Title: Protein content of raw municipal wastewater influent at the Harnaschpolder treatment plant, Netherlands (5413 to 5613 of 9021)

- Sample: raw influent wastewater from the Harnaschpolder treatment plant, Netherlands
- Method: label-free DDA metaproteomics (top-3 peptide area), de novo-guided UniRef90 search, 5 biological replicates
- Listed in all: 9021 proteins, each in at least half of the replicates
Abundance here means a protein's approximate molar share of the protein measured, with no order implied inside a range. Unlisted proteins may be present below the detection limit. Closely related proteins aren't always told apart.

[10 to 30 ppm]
Id,Name,Matched species
A0A089L7L9,Flagellin,
A0A0E0Q5M4,Bifunctional inhibitor/plant lipid transfer protein/seed storage helical domain-containing protein,Oryza rufipogon
A0A0J8VKL0,ATP synthase epsilon chain,
A0A0S9M222,Chaperonin GroEL,
A0A173Z4Q0,Lactaldehyde reductase,
A0A1C5SXG3,H(2)O-forming NADH oxidase,
A0A1C5WRW2,Acyl-CoA dehydrogenase,
A0A1H3WEF9,Large ribosomal subunit protein bL12,
A0A1I4DW46,Carbohydrate ABC transporter substrate-binding protein CUT1 family,
A0A1I7XWW7,Large ribosomal subunit protein uL18c,Steinernema glaseri
A0A1J5CMX8,Trigger factor,
A0A1Q6KGR9,Flavodoxin,
A0A1Y4HVM1,Bifunctional purine biosynthesis protein PurH,
A0A1Y5DLR8,Biotin attachment protein,
A0A1Y5DM64,Phosphate acetyltransferase,
A0A1Y5DV63,Acetolactate synthase large subunit,
A0A2N6FV33,Cysteine synthase,
A0A316T4P0,Flavodoxin,
A0A349PTL5,C4-dicarboxylate ABC transporter substrate-binding protein,
A0A351M2P3,Ferritin,
A0A366MIN1,GMP synthase [glutamine-hydrolyzing],
A0A367GC07,PTS glucose transporter subunit IIBC,
A0A374EVU2,LPXTG cell wall anchor domain-containing protein,
A0A3B7Q0U6,3 4-dihydroxy-2-butanone 4-phosphate synthase,
A0A3R6Y1T5,3-hydroxybutyryl-CoA dehydrogenase,
A0A416JEM7,Flagellin,
A0A4Q1A6G5,GMP synthase [glutamine-hydrolyzing],
A0A5C6HNA0,Bifunctional purine biosynthesis protein PurH,
A0A6N8H1U6,BMP family ABC transporter substrate-binding protein,
A0A7L8V361,Formate dehydrogenase subunit alpha,
A0A7T0LN14,Immunglobulin heavy chain variable region,Homo sapiens
A0A7Y0BIM4,DUF4331 domain-containing protein,
A0A847PLU2,Large ribosomal subunit protein uL5,
A0A928I8M7,Large ribosomal subunit protein uL2,
A0A947MFD2,Chaperonin GroEL,
A0A9D9VNA9,Bifunctional purine biosynthesis protein PurH,
A9UID3,Low-molecular-weight glutenin subunit protein 1-94,Triticum aestivum
AACT_1539,Beta-barrel assembly machinery complex BamA/YaeT protein,Arcobacter acticola
AACT_2687,Campylo_MOMP domain-containing protein,Arcobacter acticola
AELL_0239,DUF3373 domain-containing protein,Arcobacter ellisii
ahpC,Alkyl hydroperoxide reductase C,Azoarcus sp.
ASUIS_2335,Campylo_MOMP domain-containing protein,Arcobacter suis
atpA,ATP synthase subunit alpha,Coprococcus catus
atpC,ATP synthase epsilon chain,Acinetobacter indicus
CAP51_14900,Dihydrolipoyl dehydrogenase,Acinetobacter populi
cdhC,CO-methylating acetyl-CoA synthase,Marvinbryantia formatexigens
CE91St7_44730,DUF3869 domain-containing protein,Phocaeicola dorei
CJ673_06870,CoA ester lyase,Aliarcobacter cryaerophilus
CP373A1_13900,3-hydroxybutyryl-CoA dehydrogenase,Clostridium paraputrificum
CW360_15655,L-threonine dehydrogenase,Pseudomonas fluvialis
cysK,Cysteine synthase,Ottowia oryzae
DFP82_101341,Alkylation response protein AidB-like acyl-CoA dehydrogenase,Psychrobacter fozii
DW064_07865,Tetracycline resistance protein TetQ,Segatella copri
DWX04_04510,DUF3869 domain-containing protein,Phocaeicola vulgatus
DWY11_03140,Polygalacturonase,Segatella copri
ES754_00990,Aromatic hydrocarbon degradation protein,Psychrobacter frigidicola
F3BDD7,Flavodoxin-like domain-containing protein,
F4BNS3,Flagellin,
F966_00922,Outer membrane protein omp38,Acinetobacter higginsii
fepA_3,Enterobactin outer-membrane receptor,Kaistella antarctica
fprA1,H(2)O-forming NADH oxidase,Coprococcus comes
fumA,Fumarate hydratase class I,Acinetobacter baumannii
fusA,Elongation factor G,Evansella cellulosilytica
fusA,Elongation factor G,Catonella morbi
FYJ33_14785,FprA family A-type flavoprotein,Inconstantimicrobium porci
G2HSX4,Alkyl hydroperoxide reductase/thiol specific antioxidant,
gap,Glyceraldehyde-3-phosphate dehydrogenase,Prevotella intermedia
gapA,Glyceraldehyde-3-phosphate dehydrogenase,Rubinisphaera italica
gapC,Glyceraldehyde-3-phosphate dehydrogenase,Streptococcus uberis
GAY12_22540,SusC/RagA family TonB-linked outer membrane protein,Phocaeicola vulgatus
glgA,Glycogen synthase,Mordavella massiliensis
gltA,Citrate synthase,Zoogloea oleivorans
glu-3,LMW-GS,Triticum aestivum
guaA,GMP synthase (Glutamine-hydrolyzing),Aliarcobacter skirrowii
guaA,GMP synthase [glutamine-hydrolyzing],Arcobacter sp. AZ-2023
H0PZ06,Isocitrate lyase,
hag_3,Flagellin,Roseburia intestinalis
hemB,Delta-aminolevulinic acid dehydratase,Aliarcobacter butzleri
IAB44_13535,L-fucose/L-arabinose isomerase family protein,Candidatus Limivivens intestinipullorum
ilvC,Ketol-acid reductoisomerase (NADP(+)),Agitococcus lubricus
KCJAJFAP_01392,Bacterial extracellular solute-binding protein,Collinsella aerofaciens
kduI,4-deoxy-L-threo-5-hexosulose-uronate ketol-isomerase,Segatella copri
KPLCE,Protein KPLCE,Homo sapiens
LeA1,N-terminal incomplete legumin A1 pre-pro-polypeptide,Vicia faba
LMW-GS,Low-molecular-weight glutenin subunit,Triticum aestivum
LPB072_03085,Porin domain-containing protein,Hydrogenophaga crassostreae
MYH1B,Myosin-1B,Gallus gallus
ompX,Outer membrane protein X,Escherichia coli
p54,p54 protein,Pisum sativum
pal,Peptidoglycan-associated lipoprotein,Thauera terpenica
pflB,Formate acetyltransferase 1,Escherichia coli
pnp,Polyribonucleotide nucleotidyltransferase,Allisonella histaminiformans
purH,Bifunctional purine biosynthesis protein PurH,Phocaeicola vulgatus
purH,Bifunctional purine biosynthesis protein PurH,Bacteroides oleiciplenus
pyk,Pyruvate kinase,Anaerobutyricum hallii
Q5MFN4,Low molecular weight glutenin,Triticum aestivum
Q5MFQ0,Low molecular weight glutenin,Triticum aestivum
Q6J160,S-type low molecular weight glutenin L4-55,Triticum aestivum
R5E3Q7,Metallo-beta-lactamase domain protein,
R5SF38,Flavodoxin-like domain-containing protein,
R6DH57,Metallo-beta-lactamase domain protein,
R6M372,Flavodoxin-like domain-containing protein,
R6PPT2,Outer membrane protein beta-barrel domain-containing protein,
R6T5S0,Elongation factor Tu,
R6W3I5,Glutamate dehydrogenase,
R6WBN5,D-galactose/methyl-galactoside binding periplasmic protein MglB,
R7CXF3,Bifunctional purine biosynthesis protein PurH,
R7MA23,ODP domain-containing protein,
R9IWK6,Flavodoxin-like domain-containing protein,
ribB,3 4-dihydroxy-2-butanone 4-phosphate synthase,Acinetobacter rudis
ribBA,3 4-dihydroxy-2-butanone 4-phosphate synthase,Acinetobacter nematophilus
rplA,Large ribosomal subunit protein uL1,Psychrobacter arcticus
rplA,Large ribosomal subunit protein uL1,Trichococcus ilyis
rplA,Large ribosomal subunit protein uL1,Variovorax boronicumulans
rplE,Large ribosomal subunit protein uL5,Faecalibacterium prausnitzii
rplM,Large ribosomal subunit protein uL13,Trichococcus ilyis
rplT,Large ribosomal subunit protein bL20,Trichococcus ilyis
rpmC,Large ribosomal subunit protein uL29,Shuttleworthella satelles
rpoB,DNA-directed RNA polymerase subunit beta,Albidiferax ferrireducens
rpsA,30S ribosomal protein S1,Pseudomonas fragi
rpsG,Small ribosomal subunit protein uS7,Flavobacterium suncheonense
rpsH,Small ribosomal subunit protein uS8,Tolumonas auensis
rpsI,Small ribosomal subunit protein uS9,Agathobacter rectalis
rpsL,Small ribosomal subunit protein uS12,Amnimonas aquatica
rpsL,Small ribosomal subunit protein uS12,Acinetobacter baylyi
RUMCAL_00886,Copper amine oxidase domain protein,Ruminococcus callidus
SAMN05216190_1483,Alkyl hydroperoxide reductase C,Pseudomonas borbori
SAMN05443549_101234,RNA recognition motif. (A.k.a. RRM RBD or RNP domain),Flavobacterium fluvii
SAMN05660349_02085,TonB-linked outer membrane protein SusC/RagA family,Parabacteroides chartae
SOD1,superoxide dismutase,Gallus gallus
SUBVAR_05525,Basic membrane protein,Subdoligranulum variabile
TCM_026589,Eukaryotic aspartyl protease family protein putative,Theobroma cacao
tet(O),Elongation factor G,Aliarcobacter faecis
tig,Trigger factor,Paracidovorax anthurii
tig,Trigger factor,Streptococcus suis
trxA,Thioredoxin,Zoogloea oleivorans
tsf,Elongation factor Ts,Aeromonas hydrophila
tuf,Elongation factor Tu,Blochmanniella floridana
tuf,Elongation factor Tu,Brevibacillus brevis
UniRef100_UPI00083555E7,glutamine-hydrolyzing GMP synthase,
UniRef100_UPI000CCFEFF2,polyribonucleotide nucleotidyltransferase,
UniRef100_UPI000D37E626,OmpA family protein,
UniRef100_UPI000D3E02E0,chaperonin GroEL,
UniRef100_UPI000D6130CC,glutamine-hydrolyzing GMP synthase,
UniRef100_UPI0010FE2E84,glutamine-hydrolyzing GMP synthase,
UniRef100_UPI00112F0986,glutamine-hydrolyzing GMP synthase,
UniRef100_UPI0013206B22,polyribonucleotide nucleotidyltransferase,
UniRef100_UPI00165402D5,glutamine-hydrolyzing GMP synthase,
UniRef100_UPI0018A10F1E,DUF3869 domain-containing protein,
UniRef100_UPI0018DF3349,glutamine-hydrolyzing GMP synthase,
UniRef100_UPI001CF20C26,carbohydrate porin,
UniRef100_UPI001D063118,DUF3869 domain-containing protein,
UniRef100_UPI001EDECEAE,DUF3869 domain-containing protein,
UniRef100_UPI001F4675E6,SusC/RagA family TonB-linked outer membrane protein,
UniRef100_UPI0021B1886D,glutamine-hydrolyzing GMP synthase,
UniRef100_UPI0021B2739E,flagellin,
UniRef100_UPI0021B57F67,glutamine-hydrolyzing GMP synthase,
UniRef100_UPI0021B64F98,glutamine-hydrolyzing GMP synthase,
UniRef100_UPI00234DD3EE,DUF3869 domain-containing protein,
UniRef100_UPI00284C2A3E,SusC/RagA family TonB-linked outer membrane protein,
UniRef100_UPI0029A7B11C,glutamine-hydrolyzing GMP synthase,
UniRef100_UPI0029C82B8D,ferritin,
UniRef100_UPI0029D5C07B,polyribonucleotide nucleotidyltransferase,
UniRef100_UPI0029DCDEDA,polyribonucleotide nucleotidyltransferase,
UniRef100_UPI002B487FBA,polyribonucleotide nucleotidyltransferase,
UniRef100_UPI002B49D052,polyribonucleotide nucleotidyltransferase,
UniRef90_UPI0001835CF9,FprA family A-type flavoprotein,
UniRef90_UPI000480FC2F,cysteine synthase A,
UniRef90_UPI000BD5E942,nitrite reductase,
UniRef90_UPI000D2FBF2A,trimeric porin PorB,
UniRef90_UPI000D3E02E0,chaperonin GroEL,
UniRef90_UPI000EC35DDE,porin,
UniRef90_UPI00111ED023,AMP-binding protein,
UniRef90_UPI00112F189B,major outer membrane protein,
UniRef90_UPI0012919BEC,porin,
UniRef90_UPI00140C0650,outer membrane beta-barrel protein,
UniRef90_UPI001665D418,flagellin,
UniRef90_UPI0018A064E4,Calx-beta domain-containing protein,
UniRef90_UPI0018AA1675,Ig-like domain-containing protein,
UniRef90_UPI001C470159,PL29 family lyase N-terminal domain-containing protein,
UniRef90_UPI001CAA6CBB,succinate--CoA ligase subunit alpha,
UniRef90_UPI001E694A26,provicilin-like,
UniRef90_UPI001EEDDA7B,bifunctional 3 4-dihydroxy-2-butanone-4-phosphate synthase/GTP cyclohydrolase II,
UniRef90_UPI001EEE7316,bifunctional 3 4-dihydroxy-2-butanone-4-phosphate synthase/GTP cyclohydrolase II,
UniRef90_UPI0020CFAE70,SusC/RagA family TonB-linked outer membrane protein,
UniRef90_UPI0021B1666E,porphobilinogen synthase,
UniRef90_UPI0021B62612,major outer membrane protein,
UniRef90_UPI0021CD23AD,porin family protein,
UniRef90_UPI002445FAF5,IgGFc-binding protein,
UniRef90_UPI002576012F,bifunctional 3 4-dihydroxy-2-butanone-4-phosphate synthase/GTP cyclohydrolase II,
UniRef90_UPI0025BEAC3E,putative porin,
UniRef90_UPI0025D296E9,pyruvate phosphate dikinase,
UniRef90_UPI002622F5DD,RNA-binding protein,
UniRef90_UPI002628073F,chaperonin GroEL,
UniRef90_UPI002648D7C2,DNA-directed RNA polymerase subunit beta,
UniRef90_UPI0026718732,flagellin,
UniRef90_UPI00273463B2,porin,
UniRef90_UPI0027D223AE,ABC transporter substrate-binding protein,
UniRef90_UPI002FDEF110,phosphoglycerate kinase,
UniRef90_UPI00307A8C23,hypothetical protein,
xfp,Fructose 6 phosphoketolase enzyme protein,Bifidobacterium bifidum